TG 20:3_40:2

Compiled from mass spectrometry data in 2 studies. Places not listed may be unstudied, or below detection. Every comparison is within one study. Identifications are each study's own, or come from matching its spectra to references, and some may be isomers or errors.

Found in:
  liver (Mus musculus)	1 study
  liver tumor (Mus musculus)	1 study

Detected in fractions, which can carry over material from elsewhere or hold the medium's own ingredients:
  SH-SY5Y cells, endolysosomes (Homo sapiens)	1 study

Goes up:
  high fat diet vs control diet, both PBS injected [liver of adult male C57BL/6N mice]: 6.5x (n=4)